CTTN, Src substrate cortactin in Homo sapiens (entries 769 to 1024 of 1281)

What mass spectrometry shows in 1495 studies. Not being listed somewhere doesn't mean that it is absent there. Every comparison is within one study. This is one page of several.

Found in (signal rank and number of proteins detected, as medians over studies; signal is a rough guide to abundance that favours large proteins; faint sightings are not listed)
  JJN-3 cells — no. 4000 of 8400 (1 study)
  HEL cells — no. 3400 of 5500 (1 study)
  LP-1 cells — no. 4200 of 8100 (1 study)
  NB4 cells — no. 3700 of 6000 (1 study)
  AMO-1 cells — no. 3500 of 5300 (1 study)
  SD-1 cells — no. 3600 of 5700 (1 study)
  pelvis — no. 3700 of 5400 (1 study)
  AML cells — no. 3800 of 5700 (1 study)
  KBM-7 cells — no. 4700 of 7500 (1 study)
  OPM-2 cells — no. 5600 of 8100 (1 study)

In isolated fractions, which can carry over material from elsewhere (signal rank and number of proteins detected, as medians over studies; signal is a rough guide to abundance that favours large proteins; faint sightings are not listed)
  OE21 cells, culture medium — no. 6 of 1200 (1 study)
  stomach, ultrafiltrate below 10 kDa — no. 15 of 1700 (1 study)
  Huh7 cells, cytoplasm — no. 91 of 5700 (1 study)
  cancer-associated myofibroblasts, culture medium — no. 45 of 1000 (1 study)
  blood serum, peptide fraction — no. 17 of 140 (1 study)
  foreskin fibroblasts, nucleus — no. 120 of 4500 (1 study)
  colorectal cancer cell lines, culture medium — no. 140 of 4100 (1 study)
  SUIT-2 cells, culture medium — no. 110 of 1900 (1 study)
  retina, lysis buffer extract — no. 160 of 4400 (1 study)
  hippocampus, lysis buffer extract — no. 170 of 4300 (1 study)
  K562 cells, NP-40-soluble fraction — no. 200 of 5400 (1 study)
  platelets, secretome — no. 120 of 1900 (1 study)
  pancreatic cancer cell lines, culture medium — no. 190 of 4100 (1 study)
  HEK293T cells, gel filtration complex fractions — no. 120 of 1500 (1 study)
  HNSCC cell lines, culture medium — no. 170 of 3000 (1 study)
  cancer-associated fibroblasts, culture medium — no. 200 of 4100 (1 study)
  lung cancer cell lines, culture medium — no. 200 of 4100 (1 study)
  endothelial cell-pericyte junctions, cell-cell junctions — no. 83 of 630 (1 study)
  engineered vascular tissue, soluble extract — no. 310 of 8100 (1 study)
  BxPC-3 cells, culture medium — no. 180 of 2600 (1 study)
  blood plasma, depleted of abundant proteins — no. 170 of 2200 (5 studies, 57 to 720)
  KU812 cells, RNA-binding proteome — no. 130 of 1400 (1 study)
  hippocampus, RIPA buffer extract — no. 240 of 4200 (1 study)
  pancreatic stellate cells, culture medium — no. 170 of 2100 (1 study)
  stomach, ultrafiltrate fraction (<10 kDa) — no. 78 of 410 (1 study)
  RPE1 cells, DNA-protein cross-links — no. 180 of 2200 (1 study)
  HEK293 cells, culture medium — no. 210 of 2500 (1 study)
  keratinocytes, integrin adhesion complexes — no. 160 of 1500 (1 study)
  A549 cells, early endosomes (Homo sapiens with Influenza A virus) — no. 360 of 7400 (1 study)
  brain microvascular endothelial cells, culture medium — no. 180 of 1700 (1 study)
  foreskin fibroblasts, cytoplasm — no. 340 of 5900 (1 study)
  nasal epithelial cells, mucus — no. 280 of 4000 (1 study)
  retina, RIPA buffer extract — no. 310 of 4600 (1 study)
  PANC-1 cells, extracellular vesicles — no. 230 of 2500 (1 study)
  fibroblasts, cytosol — no. 370 of 6100 (1 study)
  LS1034 cells, culture medium — no. 360 of 5700 (1 study)
  bronchial epithelial cells, mucus — no. 300 of 4000 (1 study)
  prefrontal cortex, extracellular vesicles — no. 140 of 820 (1 study)
  iPSC-derived motor neurons, synaptosomes — no. 280 of 3300 (1 study)
  PANC-1 cells, culture medium — no. 200 of 1600 (1 study)
  hemodialysis filter membrane eluate, eluate — no. 160 of 1000 (1 study)
  IMR-90 cells, soluble fraction — no. 430 of 7100 (1 study)
  hippocampus, extracellular vesicles — no. 150 of 870 (1 study)
  BEAS-2B cells, nucleus — no. 310 of 3600 (1 study)
  engineered vascular tissue, ECM-enriched extract (guanidine) — no. 460 of 7800 (1 study)
  fibroblasts, cytosol (Homo sapiens with Murine respirovirus) — no. 410 of 5900 (1 study)
  naive pluripotent stem cells, chromatin — no. 400 of 5600 (1 study)
  seminal plasma, extracellular vesicles — no. 260 of 2200 (1 study)
  A431 cells, culture medium — no. 180 of 1100 (1 study)
  Caco-2 cells, extracellular vesicles — no. 220 of 1700 (1 study)
  myotubes, culture medium — no. 270 of 2500 (1 study)
  H1975 cells, culture medium — no. 190 of 1200 (1 study)
  blood plasma, extracellular vesicles — no. 250 of 2000 (2 studies, 170 to 330)
  MDA-MB-231 cells, culture medium — no. 310 of 3000 (1 study)
  pancreatic cancer cell lines, cell surface — no. 340 of 3600 (1 study)
  MCF-7 cells, culture medium — no. 140 of 580 (1 study)
  aorta, anion exchange early peak — no. 200 of 1200 (1 study)
  LAPC-4 cells, extracellular vesicles — no. 450 of 5600 (1 study)
  HBEC34-KT cells, culture medium — no. 230 of 1400 (1 study)
  U2OS cells, chromatin — no. 380 of 3600 (2 studies, 220 to 530)
  brain, sarkosyl-insoluble fraction — no. 310 of 2500 (1 study)
  cerebral cortex, synaptoneurosomes — no. 460 of 5400 (1 study)
  U2OS cells, microtubule-enriched residue — no. 340 of 2800 (1 study)
  BEAS-2B cells, cytoplasm — no. 400 of 3800 (1 study)
  SiHa cells, cytoplasm — no. 300 of 2200 (1 study)
  Huh7 cells, nucleus — no. 430 of 4200 (1 study)
  A549 cells, culture medium — no. 360 of 2900 (2 studies, 210 to 510)
  H2228 cells, culture medium — no. 250 of 1300 (1 study)
  pancreatic ductal adenocarcinoma cells, secretome — no. 380 of 3100 (1 study)
  aorta, anion exchange late peak — no. 240 of 1200 (1 study)
  iPSC-derived cardiomyocytes, culture medium — no. 270 of 1500 (1 study)
  HUVEC, extracellular vesicles (Homo sapiens with Zika virus) — no. 180 of 660 (1 study)
  H1703 cells, culture medium — no. 240 of 1100 (1 study)
  breast cancer cell lines, culture medium — no. 280 of 1500 (1 study)
  aorta, whole extract — no. 320 of 2000 (1 study)
  HAP1 cells, nucleus — no. 360 of 2400 (1 study)
  caudate nucleus, extracellular vesicles — no. 220 of 840 (1 study)
  HCC4006 cells, culture medium — no. 220 of 850 (1 study)
  HEK293 cells, soluble fraction — no. 500 of 4300 (1 study)
  coronary artery endothelial cells, nucleus — no. 260 of 1200 (1 study)
  MDA-MB-231 cells, cytosol — no. 500 of 4200 (1 study)
  platelets, extracellular vesicles — no. 220 of 810 (1 study)
  tumoroids, culture medium — no. 220 of 760 (1 study)
  16HBE14o- cells, extracellular vesicles — no. 270 of 1200 (1 study)
  AsPC-1 cells, culture medium — no. 300 of 1300 (1 study)
  ARPE-19 cells, early endosomes — no. 410 of 2600 (1 study)
  OVCAR-8 cells, cell surface — no. 300 of 1300 (1 study)
  IMR-90 cells, insoluble fraction — no. 710 of 7300 (1 study)
  BJ fibroblasts, protein aggregates — no. 320 of 1500 (1 study)
  WI-26 fibroblasts, culture medium — no. 370 of 2000 (1 study)
  HS-5 cells, culture medium — no. 380 of 1900 (1 study)
  COLO 205 cells, culture medium — no. 410 of 2200 (1 study)
  Caco-2 cells, culture medium — no. 410 of 2200 (1 study)
  metastatic melanoma tissue, extracellular vesicles — no. 700 of 6000 (1 study)
  HCT116 cells, membranes — no. 560 of 3800 (1 study)
  HEK293T cells, microsomes — no. 730 of 6400 (1 study)
  MDA-MB-231 cells, membranes — no. 600 of 4300 (1 study)
  iPSC-derived astrocytes, extracellular vesicles — no. 560 of 3600 (1 study)
  keratinocytes, culture medium — no. 350 of 1400 (2 studies, 300 to 390)
  HT-29 cells, culture medium — no. 440 of 2200 (1 study)
  N/TERT keratinocytes, cell surface — no. 510 of 2800 (1 study)
  SK-OV-3 cells, extracellular vesicles — no. 330 of 1200 (1 study)
  RPE1 cells, chromatin — no. 650 of 4600 (1 study)
  HEK293 cells, mitochondria — no. 810 of 6900 (3 studies, 720 to 840)
  HUVEC, culture medium — no. 540 of 3100 (1 study)
  MHCC97L cells, culture medium — no. 330 of 1100 (1 study)
  glioblastoma cells, mitochondria-associated membranes — no. 850 of 7500 (1 study)
  HEK293T cells, extracellular vesicles — no. 590 of 3400 (2 studies, 510 to 670)
  MCF7 cells, membrane and organelle fraction — no. 430 of 1800 (1 study)
  MDA-MB-468 cells, culture medium — no. 510 of 2400 (1 study)
  HEK293 cells, chromatin — no. 690 of 4500 (1 study)
  HEK293F cells, cytosol — no. 560 of 2900 (1 study)
  HaCaT cells, culture medium — no. 370 of 1300 (1 study)
  HCT116 cells, nucleus — no. 500 of 2300 (1 study)
  A549 cells, late endosomes (Homo sapiens with Influenza A virus) — no. 900 of 7200 (1 study)
  cerebral cortex, microvessels — no. 830 of 6100 (1 study)
  COLO 205 cells, extracellular vesicles — no. 490 of 2100 (1 study)
  iPSC-derived astrocytes, extracellular vesicles (Homo sapiens with JC polyomavirus) — no. 650 of 3600 (1 study)
  stem cells from human exfoliated deciduous teeth, culture medium — no. 510 of 2100 (1 study)
  glioblastoma cells, culture medium — no. 560 of 2400 (1 study)
  DOK cells, migrasomes — no. 550 of 2300 (1 study)
  HEK293T cells, lysosomes — no. 610 of 2700 (1 study)
  Expi293F cells, extracellular vesicles — no. 630 of 2900 (1 study)
  SW480 cells, culture medium — no. 840 of 5100 (1 study)
  HEK293T cells, REEP5-positive ER membrane vesicles — no. 720 of 3700 (1 study)
  PC-3 cells, membranes — no. 800 of 4600 (1 study)
  KM12L4a cells, culture medium — no. 630 of 2700 (1 study)
  Jurkat cells, nucleus — no. 520 of 1900 (1 study)
  bone marrow mesenchymal stromal cells, culture medium — no. 530 of 1900 (1 study)
  HEK293F cells, microsomes — no. 710 of 3500 (1 study)
  SH-SY5Y cells, mitochondria — no. 660 of 3000 (1 study)
  ARPE-19 cells, extracellular vesicles — no. 510 of 1700 (1 study)
  MCF7 cells, extracellular vesicles — no. 640 of 2600 (1 study)
  HT-29 cells, extracellular vesicles — no. 600 of 2300 (1 study)
  iPSC-derived cardiac fibroblast matrix, decellularized extracellular matrix — no. 950 of 5700 (1 study)
  HEK293 cells, nucleoplasm — no. 770 of 3700 (2 studies, 690 to 860)
  trophectoderm stem cells, extracellular vesicles — no. 610 of 2300 (1 study)
  HCT116 cells, cytoplasm — no. 710 of 3000 (2 studies, 600 to 820)
  dental pulp stem cells, culture medium — no. 630 of 2300 (1 study)
  MIA PaCa-2 cells, culture medium — no. 660 of 2500 (1 study)
  HEK293F cells, cytoplasm — no. 1000 of 5700 (1 study)
  umbilical vein endothelial cells, mitochondria (Homo sapiens with Acinetobacter baumannii) — no. 680 of 2600 (1 study)
  colorectal cancer organoids, culture medium — no. 820 of 3700 (1 study)
  angular gyrus, sarkosyl-insoluble fraction — no. 1200 of 7500 (1 study)
  NBL-S cells, plasma membrane — no. 990 of 4800 (1 study)
  iPSC-derived astrocytes, culture medium — no. 820 of 3100 (1 study)
  ASC52telo cells, extracellular vesicles — no. 900 of 3700 (1 study)
  virions (Zaire ebolavirus with Homo sapiens) — no. 860 of 3300 (1 study)
  liver, low-speed pellet — no. 910 of 3600 (1 study)
  HEK293T cells, mitochondria — no. 830 of 2800 (1 study)
  HEK293F cells, nucleus — no. 1200 of 5100 (1 study)
  fibroblasts, mitochondria-enriched membranes — no. 890 of 3100 (1 study)
  NGP cells, plasma membrane — no. 1200 of 5500 (1 study)
  retinal pigment epithelium, mitochondria-enriched fraction — no. 1100 of 4100 (1 study)
  HEK293 cells, cytosol — no. 1000 of 3500 (1 study)
  amniotic fluid, extracellular vesicles — no. 1000 of 3400 (1 study)
  neuroblastoma xenograft, plasma membrane — no. 1100 of 4400 (1 study)
  MDA-MB-231 cells, nucleus — no. 1200 of 4600 (1 study)
  LNCaP cells, extracellular vesicles — no. 1100 of 3800 (1 study)
  fibroblasts, nucleus — no. 1400 of 6600 (1 study)
  spinal cord, synaptoneurosomes — no. 1300 of 5500 (1 study)
  fibroblasts, organelles (Homo sapiens with Murine respirovirus) — no. 1400 of 6700 (1 study)
  fibroblasts, nucleus (Homo sapiens with Murine respirovirus) — no. 1500 of 6600 (1 study)
  fibroblasts, organelles — no. 1500 of 6700 (1 study)
  SK-N-BE(2)-C cells, plasma membrane — no. 1300 of 4900 (1 study)

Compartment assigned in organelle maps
  cytoplasm — MRC-5 cells, fibroblasts, liver

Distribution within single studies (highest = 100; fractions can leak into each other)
  esophagus cancer cell lines 100, pleura cancer cell lines 89, autonomic ganglia cancer cell lines 82, stomach cancer cell lines 79, down to haematopoietic and lymphoid cancer cell lines 15
  hCMEC/D3 cells plasma membrane 100, hCMEC/D3 cells crude membranes 71, HBMEC/ciB cells plasma membrane 60, HBMEC/ciB cells crude membranes 36
  HCC1143 cells 100, HCC1419 cells 78, MCF7 cells 71, T47D cells 59, down to CAL-51 cells 42
  foreskin fibroblasts 100, induced pluripotent stem cells 37, embryoid bodies 35
  HT-29 cells 100, RKO cells 35, induced pluripotent stem cells 32
  foreskin fibroblasts 100, embryoid bodies 46, embryonic stem cells 45
  foreskin fibroblasts 100, embryoid bodies 74, embryonic stem cells 52
  SET-2 cells 100, RS4;11 cells 37, MM6 cells 26, UT-7 cells 25, down to HEL92.1.7 cells 5
  G-361 cells 100, SK-MEL-1 cells 85, SK-MEL-3 cells 83, SH-4 cells 66, down to RPMI-7951 cells 49
  TMD5 cells 100, CCRF-SB cells 67, HPB-ALL cells 67, KARPAS-45 cells 59, down to COG-LL-394h cells 5
  SU.86.86 cells 100, TT cells 88, KYSE-270 cells 45, COR-L24 cells 32
  AsPC-1 cells 100, PL45 cells 69, Hs 766T cells 49, MIA PaCa-2 cells 23
  fibroblastic foci 100, lung alveoli 60, mature scar 49
  fractions of trophectoderm stem cells: whole 100, extracellular vesicles 36, nanovesicles 8
  SK-N-AS cells 100, CAL-33 cells 100, HEK293T cells 48, Jurkat cells 2
  RPE1 cells 100, U2OS cells 61, HCT116 cells 59, HEK293T cells 51
  SNU-387 cells 100, Hep3B cells 52, PH5CH hepatocytes 27, HuH-6 cells 25, down to PLC/PRF/5 cells 16
  A431 cells 100, SK-MEL-2 cells 85, NCI-H1975 cells 71, LPS141 cells 63, down to Jurkat cells 2
  Panc 10.05 cells 100, AsPC-1 cells 91, HPAC cells 69, PANC-1 cells 57, down to MIA PaCa-2 cells 20
  A549 cells 100, MCF7 cells 83, U2OS cells 76, GAMG cells 73, down to Jurkat cells 6
  SNU-387 cells 100, Hep3B cells 52, PH5CM-LTb1 cells 33, PH5CH-LTm cells 30, down to PLC/PRF/5 cells 16
  ES-2 cells 100, KURAMOCHI cells 56, JHOC-5 cells 47, CaOV3 cells 46, down to IGROV1 cells 26
  bone marrow reticulocytes 100, reticulocytes 71, red blood cells 26
  gastric tumor tissue 100, gastric tumor stroma 87, gastric tumor tissue immune cells 42
  K562 cells 100, MOLM-16 cells 8
  fractions of aorta: anion exchange late peak 100, whole extract 51, heparin cation exchange peak 8
  fractions of MDA-MB-231 cells: small extracellular vesicles 100, blebbisomes 87, large extracellular vesicles 85, motile vesicles 41

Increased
  migrasomes purified from human 786-O renal carcinoma cells; ITM2B knockdown vs control: 1.5x (n=3)
  human A673 Ewing sarcoma cells with doxycycline-inducible EWSR1-FLI1 shRNA; doxycycline-induced EWSR1-FLI1 knockdown vs untreated: 2.1x (n=3)
  human acute myeloid leukaemia cells; TGS1 knockdown vs control shRNA: quantified only in TGS1 knockdown (n=3)
  blood plasma fractions of elderly patients after depletion of abundant proteins; activated platelet-rich plasma vs platelet-poor plasma: 10x (n=32)
  surgically resected breast tissue from patients with triple-negative breast cancer; triple-negative breast tumor vs matched adjacent non-tumor tissue: 2.7x (n=9)
  human BxPC-3 pancreatic ductal adenocarcinoma cells; RS-35d (20 µM, 24 h) vs DMSO vehicle: quantified only in RS-35d (n=3)
  colon tissue from colorectal cancer patients; colorectal cancer tumor vs adjacent normal tissue: 2x (n=45)
  embryoid bodies differentiated from human HS980 embryonic stem cells vs human HS980 embryonic stem cells; embryoid body differentiation vs undifferentiated stem cells: 1.4x (n=3)
  extracellular vesicles from human HEK-293T cells; TSPAN2 overexpression vs CD63 overexpression: 1.9x (n=3)
  extracellular vesicles from human HEK-293T cells; TSPAN3 overexpression vs CD63 overexpression: 1.8x (n=3)
  human induced pluripotent stem cells undergoing hepatogenic differentiation; day 12 of hepatogenic differentiation vs day 0 undifferentiated: 6.4x (n=4)
  human induced pluripotent stem cells undergoing hepatogenic differentiation; day 12 of HC3X differentiation vs day 0 undifferentiated: 5.5x (n=4)
  human induced pluripotent stem cells undergoing hepatogenic differentiation; day 20 of HC3X differentiation vs day 0 undifferentiated: 4.3x (n=4)
  human HT29 colorectal cancer cells; PHD2 and GSTP1 double knockout vs control: 1.7x (n=3)
  human HT-29 colorectal adenocarcinoma cells; 50 µM mitragynine (24 h) vs DMSO vehicle: 1.7x (n=5)
  human induced pluripotent stem cells differentiated into keratinocytes in culture; passage 0 vs day 17 of differentiation: 1.7x (n=5)
  human Ff-I01 iPSCs differentiated into hepatocyte-like cells in 2D culture; day 13 of differentiation vs day 0 iPSCs: 1.5x (n=3)
  human Ff-I01 iPSCs differentiated into hepatocyte-like cells in 2D culture; day 17 of differentiation vs day 0 iPSCs: 2.6x (n=2)
  human Ff-I01 iPSCs differentiated into hepatocyte-like cells in 2D culture; day 21 of differentiation vs day 0 iPSCs: 2.3x (n=3)
  human jejunal enteroids derived from adult stem cells; apical-out suspension culture vs Matrigel culture, both in differentiation medium for 6 days: 1.5x (n=4)
  human JeKo-1 mantle cell lymphoma cells with CRISPR activation; CTL019 CAR-T cells (3 days) vs no CAR-T cells, non-targeting control: quantified only in control + CAR-T (n=3)
  human LNCaP cells grown in charcoal-stripped serum medium; 10 nM R1881 vs ethanol vehicle: 2x (n=3)
  human LUHMES cells differentiated towards neurons in culture; day 15 of differentiation vs day 0, wild type: 1.7x (n=3)
  surgically resected lung tissue from lung adenocarcinoma patients; lung adenocarcinoma vs matched adjacent normal lung: 2.6x (n=22)
  human MCF10A cells; TGF-β1 (10 days) vs untreated: 1.3x (n=2)
  human MDA-MB-231 breast cancer cells; palbociclib (7 days) vs DMSO, in serum-containing medium: 1.8x (n=2)
  human MDA-MB-231 breast cancer cells; palbociclib (7 days) vs DMSO, serum-free medium for the last 24 h: 2x (n=3)
  serum-free culture medium of human MDA-MB-231 breast cancer cells; palbociclib (7 days) vs DMSO: 2.2x (n=3)
  human MO3.13 oligodendroglial cell line; PMA vs untreated: 1.7x (n=3)
  monocyte-derived myeloid cells from healthy human blood donors; CAF-induced MDSC vs immature dendritic cells: 2.5x (n=3)
  formalin-fixed paraffin-embedded pancreas tissue from people; pancreatic ductal adenocarcinoma vs normal: 2x (n=9)
  pancreatic cells differentiated in vitro from human embryonic stem cell line HUES8; day 59 duct-like organoids vs day 13 pancreatic progenitors: 1.5x (n=3)
  right ventricular myocardium of human hearts; HFrEF with right ventricular dysfunction vs non-failing donor hearts: 1.6x (n=10)
  human SEM B-cell acute lymphoblastic leukemia cells carrying an auxin-inducible degron on CTCF; CTCF degradation by IAA (48 h) vs untreated: 1.4x (n=3)
  human SW620 colorectal adenocarcinoma cells vs human SW480 colorectal adenocarcinoma cells; SW620 vs SW480 cells: 1.9x (n=3)
  PMA-differentiated human THP-1 macrophages vs human THP-1 cells; PMA-differentiated M0 macrophages vs undifferentiated THP-1 monocytes: 8x (n=3)
  urine of human adults; Crohn's disease vs healthy controls: 1.8x (n=50)

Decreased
  human A549 lung carcinoma cells (lysate); actinomycin D + nutlin-3a vs untreated: 1.7x (n=3)
  conditioned medium of human adipocytes differentiated in culture from adipose-derived stem cells; HSL siRNA knockdown vs control GFP siRNA: 1.6x (n=8)
  primary B cells isolated from human peripheral blood and cultured; EBV infection (4 days) vs uninfected: 1.7x (n=3)
  primary B cells isolated from human peripheral blood and cultured; EBV infection (7 days) vs uninfected: 1.7x (n=3)
  large extracellular vesicles isolated from blood plasma of healthy adults; 7 days storage vs immediate processing, citrate tube: 17x (n=3)
  human bone marrow-derived mesenchymal stromal cells expanded in culture; adipogenic differentiation (14 days) vs undifferentiated: 2.9x (n=5)
  human Caki-1 clear cell renal carcinoma cells; ERRα shRNA knockdown vs control shRNA: 1.7x (n=3)
  human Calu-3 lung adenocarcinoma cells; alpha variant SARS-CoV-2 (7 days) vs not infected: 1.4x (n=3)
  10-week cortical organoids differentiated from human induced pluripotent stem cells vs human induced pluripotent stem cells (UCLiOO017-A-1 line); cortical organoids (IDMA medium) vs undifferentiated iPSCs: 2.2x (n=3)
  10-week cortical organoids differentiated from human induced pluripotent stem cells vs human induced pluripotent stem cells (UCLiOO017-A-1 line); cortical organoids (BrainPhys medium) vs undifferentiated iPSCs: 3.6x (n=3)
  human neocortex-derived neuroepithelial stem cell cultures; 30 days of differentiation vs undifferentiated stem cells: 2.5x (n=3)
  human neocortex-derived neuroepithelial stem cell cultures; 60 days of differentiation vs undifferentiated stem cells: 2.2x (n=3)
  human neocortex-derived neuroepithelial stem cell cultures; 90 days of differentiation vs undifferentiated stem cells: 2.2x (n=3)
  adipocytes differentiated in culture from stromal vascular fraction cells of human subcutaneous adipose tissue; rosiglitazone vs solvent control: 1.6x (n=7)
  esophageal biopsies from humans; Barrett's esophagus vs normal esophagus: 2.8x (n=5)
  culture medium of human HaCaT keratinocytes; V8 protease (24 h) vs vehicle control: 2.4x (n=5)